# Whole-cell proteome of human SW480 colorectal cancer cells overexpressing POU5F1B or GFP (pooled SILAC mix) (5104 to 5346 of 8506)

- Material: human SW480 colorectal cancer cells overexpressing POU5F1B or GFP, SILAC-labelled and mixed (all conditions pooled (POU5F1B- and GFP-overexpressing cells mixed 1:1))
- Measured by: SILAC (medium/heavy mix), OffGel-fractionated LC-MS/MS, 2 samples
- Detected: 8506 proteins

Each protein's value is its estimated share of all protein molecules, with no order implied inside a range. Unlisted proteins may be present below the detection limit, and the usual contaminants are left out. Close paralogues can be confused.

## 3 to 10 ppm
Acyl-CoA-binding domain-containing protein 5 (ACBD5); Adenylosuccinate synthetase isozyme 1 (ADSS1); Aldo-keto reductase family 1 member C3 (AKR1C3); Alpha-ketoglutarate-dependent dioxygenase alkB homolog 3 (ALKBH3); Anaphase-promoting complex subunit 16 (ANAPC16); Ankyrin repeat domain-containing protein 17 (ANKRD17); Ankyrin repeat domain-containing protein 39 (ANKRD39); DCC-interacting protein 13-beta (APPL2).
Aprataxin (APTX); Rho GTPase-activating protein 10 (ARHGAP10); Rho guanine nucleotide exchange factor 12 (ARHGEF12); Cyclic AMP-dependent transcription factor ATF-5 (ATF5); Cyclic AMP-dependent transcription factor ATF-7 (ATF7); Branched-chain alpha-ketoacid dehydrogenase kinase (BCKDK); Biorientation of chromosomes in cell division protein 1-like 1 (BOD1L1); Nucleosome-remodeling factor subunit BPTF (BPTF).
Bromodomain-containing protein 7 (BRD7); Breast cancer metastasis-suppressor 1 (BRMS1); Seipin (BSCL2); Calmodulin-regulated spectrin-associated protein 3 (CAMSAP3); Carnosine N-methyltransferase (CARNMT1); Caskin-2 (CASKIN2); Chromobox protein homolog 8 (CBX8); Coiled-coil and C2 domain-containing protein 1B (CC2D1B).
Coiled-coil domain-containing protein 127 (CCDC127); Coiled-coil domain-containing protein 186 (CCDC186); Cytidine deaminase (CDA); Serine/threonine-protein kinase MRCK gamma (CDC42BPG); Cyclin-dependent kinase 16 (CDK16); Cyclin-dependent kinase inhibitor 1B (CDKN1B); Centromere protein O (CENPO); Coiled-coil-helix-coiled-coil-helix domain-containing protein 5 (CHCHD5).
CBY1-interacting BAR domain-containing protein 1 (CIBAR1); Dual specificity protein kinase CLK3 (CLK3); Polyribonucleotide 5'-hydroxyl-kinase Clp1 (CLP1); Citramalyl-CoA lyase, mitochondrial (CLYBL); Protein cordon-bleu (COBL); Collagen alpha-1(VI) chain (COL6A1); Coatomer subunit zeta-2 (COPZ2); Death domain-containing protein CRADD (CRADD).
Peroxisomal carnitine O-octanoyltransferase (CROT); CREB-regulated transcription coactivator 1 (CRTC1); CREB-regulated transcription coactivator 2 (CRTC2); mRNA-decapping enzyme 1B (DCP1B); Deubiquitinase DESI2 (DESI2); Diacylglycerol kinase alpha (DGKA); Diacylglycerol kinase eta (DGKH); 2-oxoadipate dehydrogenase complex component E1 (DHTKD1).
DNA replication ATP-dependent helicase/nuclease DNA2 (DNA2); Dipeptidase 1 (DPEP1); Dual specificity protein phosphatase 14 (DUSP14); Eukaryotic translation initiation factor 4 gamma 3 (EIF4G3); BRCA2-interacting transcriptional repressor EMSY (EMSY); Endonuclease G, mitochondrial (ENDOG); Cytosolic endo-beta-N-acetylglucosaminidase (ENGASE); Mitochondrial enolase superfamily member 1 (ENOSF1).
Endosome-associated-trafficking regulator 1 (ENTR1); E1A-binding protein p400 (EP400); ETS translocation variant 4 (ETV4); Junctional adhesion molecule A (F11R); 40-kDa huntingtin-associated protein (F8A1); Constitutive coactivator of peroxisome proliferator-activated receptor gamma (FAM120B); FAST kinase domain-containing protein 1, mitochondrial (FASTKD1); F-box/WD repeat-containing protein 11 (FBXW11).
Ferredoxin-2, mitochondrial (FDX2); Focadhesin (FOCAD); Forkhead box protein L2 (FOXL2); Fibronectin type III and SPRY domain-containing protein 1 (FSD1); N-acetylgalactosamine-6-sulfatase (GALNS); Gigaxonin (GAN); Intron Large complex component GCFC2 (GCFC2); Glomulin (GLMN).
G patch domain-containing protein 1 (GPATCH1); G patch domain-containing protein 8 (GPATCH8); Glypican-1 (GPC1); Integral membrane protein GPR180 (GPR180); General transcription factor IIH subunit 5 (GTF2H5); Serine/threonine-protein kinase haspin (HASPIN); Guanosine-3',5'-bis(diphosphate) 3'-pyrophosphohydrolase MESH1 (HDDC3); HEAT repeat-containing protein 5B (HEATR5B).
Transcription factor HES-1 (HES1); Holliday junction recognition protein (HJURP); Intercellular adhesion molecule 5 (ICAM5); Intraflagellar transport protein 20 homolog (IFT20); Intraflagellar transport protein 52 homolog (IFT52); Intraflagellar transport protein 56 (IFT56); Inositol polyphosphate-4-phosphatase type I A (INPP4A); Integrator complex subunit 15 (INTS15).
Integrator complex subunit 2 (INTS2); Iron-responsive element-binding protein 2 (IREB2); Inositol 1,4,5-trisphosphate-gated calcium channel ITPR2 (ITPR2); Transcription factor JunB (JUNB); BTB/POZ domain-containing protein KCTD15 (KCTD15); KH homology domain-containing protein 4 (KHDC4); Kinesin-like protein KIF13B (KIF13B); Kinesin-like protein KIF1C (KIF1C).
Kinesin-like protein KIFC3 (KIFC3); Kinesin light chain 4 (KLC4); Kelch domain-containing protein 4 (KLHDC4); Kelch-like protein 7 (KLHL7); tRNA wybutosine-synthesizing protein 4 (LCMT2); Plastin-2 (LCP1); Leukocyte receptor cluster member 8 (LENG8); LYR motif-containing protein 1 (LYRM1).
Endoplasmic reticulum mannosyl-oligosaccharide 1,2-alpha-mannosidase (MAN1B1); Mitogen-activated protein kinase kinase kinase 7 (MAP3K7); MAP kinase-activated protein kinase 2 (MAPKAPK2); Microtubule-associated protein tau (MAPT); MAU2 chromatid cohesion factor homolog (MAU2); Nucleotidyltransferase MB21D2 (MB21D2); Methyl-CpG-binding domain protein 1 (MBD1); Membrane-bound glycerophospholipid O-acyltransferase 2 (MBOAT2).
Microspherule protein 1 (MCRS1); Mediator of RNA polymerase II transcription subunit 16 (MED16); Maternal embryonic leucine zipper kinase (MELK); Methionine aminopeptidase 1D, mitochondrial (METAP1D); N(6)-adenosine-methyltransferase non-catalytic subunit METTL14 (METTL14); Matrix metalloproteinase-14 (MMP14); Meiotic nuclear division protein 1 homolog (MND1); Mitochondrial pyruvate carrier 1 (MPC1).
M-phase-specific PLK1-interacting protein (MPLKIP); Microtubule cross-linking factor 2 (MTCL2); Myotubularin (MTM1); Phosphatidylinositol-3,5-bisphosphate 3-phosphatase MTMR2 (MTMR2); 5-taurinomethyluridine-[tRNA] synthase subunit MTO1, mitochondrial (MTO1); Matrix-remodeling-associated protein 7 (MXRA7); Unconventional myosin-XIX (MYO19); NADPH-dependent diflavin oxidoreductase 1 (NDOR1).
Complex I intermediate-associated protein 30, mitochondrial (NDUFAF1); NADH dehydrogenase (ubiquinone) complex I, assembly factor 6 (NDUFAF6); Protein kinase C-binding protein NELL2 (NELL2); Nucleoside diphosphate kinase 6 (NME6); Palmitoleoyl-protein carboxylesterase NOTUM (NOTUM); Nuclear respiratory factor 1 (NRF1); Protein OS-9 (OS9); Oxysterol-binding protein-related protein 1 (OSBPL1A).
3-oxoacyl-[acyl-carrier-protein] synthase, mitochondrial (OXSM); Endoplasmic reticulum protein SC65 (P3H4); PABIR family member 2 (PABIR2); Peptidyl-glycine alpha-amidating monooxygenase (PAM); Poly(ADP-ribose) glycohydrolase (PARG); Probable proline--tRNA ligase, mitochondrial (PARS2); Pre-B-cell leukemia transcription factor 2 (PBX2); Polycomb group RING finger protein 1 (PCGF1).
Polycomb group RING finger protein 6 (PCGF6); Phosphorylase b kinase regulatory subunit beta (PHKB); Phosphorylase b kinase gamma catalytic chain, liver/testis isoform (PHKG2); Phosphatidylinositol 4-kinase beta (PI4KB); Phosphatidylinositol 3-kinase catalytic subunit type 3 (PIK3C3); Pleckstrin homology domain-containing family G member 3 (PLEKHG3); Perilipin-2 (PLIN2); Plexin-A1 (PLXNA1).
GDP-fucose protein O-fucosyltransferase 2 (POFUT2); DNA polymerase epsilon catalytic subunit A (POLE); DNA-directed RNA polymerase III subunit RPC2 (POLR3B); DNA-directed RNA polymerase III subunit RPC4 (POLR3D); DNA-directed RNA polymerase III subunit RPC6 (POLR3F); Protein O-linked-mannose beta-1,4-N-acetylglucosaminyltransferase 2 (POMGNT2); Protein O-mannose kinase (POMK); 5'-AMP-activated protein kinase subunit gamma-2 (PRKAG2).
Ras-related protein Rab-2B (RAB2B); Ras-related protein Rab-31 (RAB31); Ras-related protein Rab-39B (RAB39B); Guanine nucleotide exchange factor MSS4 (RABIF); Probable RNA-binding protein 19 (RBM19); RNA-binding protein 6 (RBM6); RCC1 domain-containing protein 1 (RCCD1); Retinol dehydrogenase 10 (RDH10).
RAB11-binding protein RELCH (RELCH); Regulator of G-protein signaling 19 (RGS19); RILP-like protein 1 (RILPL1); Ras and Rab interactor 1 (RIN1); Runt-related transcription factor 3 (RUNX3); Protein S100-A9 (S100A9); Sacsin (SACS); Splicing factor, arginine/serine-rich 19 (SCAF1).
Stearoyl-CoA desaturase (SCD); Protein adenylyltransferase SelO, mitochondrial (SELENOO); Serpin B7 (SERPINB7); Plasminogen activator inhibitor 1 (SERPINE1); Sideroflexin-5 (SFXN5); Serine/threonine-protein kinase SIK2 (SIK2); Homeobox protein SIX4 (SIX4); Sodium-dependent phosphate transporter 2 (SLC20A2).
Proton-coupled zinc antiporter SLC30A9, mitochondrial (SLC30A9); Glucose-6-phosphate exchanger SLC37A4 (SLC37A4); Neutral amino acid transporter 9 (SLC38A9); Sodium bicarbonate cotransporter 3 (SLC4A7); Sodium- and chloride-dependent taurine transporter (SLC6A6); Mothers against decapentaplegic homolog 2 (SMAD2); Structural maintenance of chromosomes protein 6 (SMC6); Nonsense-mediated mRNA decay factor SMG7 (SMG7).
Smoothelin (SMTN); Gamma-synuclein (SNCG); Spastin (SPAST); Msx2-interacting protein (SPEN); Signal peptide peptidase-like 2A (SPPL2A); Calcium-responsive transactivator (SS18L1); Protein phosphatase Slingshot homolog 3 (SSH3); Signal transducer and activator of transcription 6 (STAT6).
Serine/threonine-protein kinase 32C (STK32C); Transcription factor SPT20 homolog (SUPT20H); TGF-beta-activated kinase 1 and MAP3K7-binding protein 2 (TAB2); Tafazzin (TAFAZZIN); TBC1 domain family member 24 (TBC1D24); Transcription factor 20 (TCF20); Trichoplein keratin filament-binding protein (TCHP); Transcription factor Dp-1 (TFDP1).
Mitochondrial import inner membrane translocase subunit Tim21 (TIMM21); TIMELESS-interacting protein (TIPIN); Delta(14)-sterol reductase TM7SF2 (TM7SF2); Transmembrane protein 181 (TMEM181); Mechanosensitive cation channel TMEM63A (TMEM63A); Tumor necrosis factor receptor superfamily member 10B (TNFRSF10B); DNA topoisomerase 3-alpha (TOP3A); Trafficking protein particle complex subunit 6A (TRAPPC6A).
Three-prime repair exonuclease 1 (TREX1); E3 ubiquitin-protein ligase TRIM21 (TRIM21); tRNA selenocysteine 1-associated protein 1 (TRNAU1AP); tRNA-splicing endonuclease subunit Sen2 (TSEN2); Tetratricopeptide repeat protein 7A (TTC7A); Terminal uridylyltransferase 7 (TUT7); Thioredoxin-like protein 4B (TXNL4B); tRNA wybutosine-synthesizing protein 3 homolog (TYW3).
Uridine-cytidine kinase-like 1 (UCKL1); Ceramide glucosyltransferase (UGCG); RING finger protein unkempt homolog (UNK); Ubiquitin carboxyl-terminal hydrolase 28 (USP28); Ubiquitin carboxyl-terminal hydrolase 36 (USP36); Serine/threonine-protein kinase VRK3 (VRK3); von Willebrand factor A domain-containing protein 8 (VWA8); WD repeat-containing protein 62 (WDR62).
WAS/WASL-interacting protein family member 2 (WIPF2); Exportin-6 (XPO6); Ubiquitin thioesterase OTU1 (YOD1); Transcriptional regulator Kaiso (ZBTB33); Zinc finger C2HC domain-containing protein 1A (ZC2HC1A); Zinc finger protein 62 homolog (ZFP62); Zinc finger FYVE domain-containing protein 1 (ZFYVE1); Zinc finger protein 195 (ZNF195).
Zinc finger protein 281 (ZNF281); Zinc finger protein 703 (ZNF703); Zinc finger protein 740 (ZNF740).